**Cas9 RNP electroporation versus mock electroporation in human T cells at 12 hours**

Cultured T cells from healthy donors were electroporated either with Cas9 protein pre-loaded with guide RNA (ribonucleoprotein, RNP) or without cargo, and collected 12 hours later. Because both arms went through electroporation, the comparison reflects the nuclease and its guide RNA rather than the delivery procedure.

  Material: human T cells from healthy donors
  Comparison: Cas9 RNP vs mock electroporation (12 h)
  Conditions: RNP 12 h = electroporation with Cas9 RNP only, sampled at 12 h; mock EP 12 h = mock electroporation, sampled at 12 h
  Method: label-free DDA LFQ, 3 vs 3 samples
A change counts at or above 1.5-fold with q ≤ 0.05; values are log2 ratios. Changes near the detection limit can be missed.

Of 3785 proteins tested, 1 was higher and none lower in “RNP 12 h” than in “mock EP 12 h”.

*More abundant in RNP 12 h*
CD83 (CD83 antigen) [Q01151]: +2.3.

CD83, a surface marker of lymphocyte activation, is raised; the same rise appears when RNP is delivered together with an AAV6 repair template but not with AAV6 alone or in untreated cells.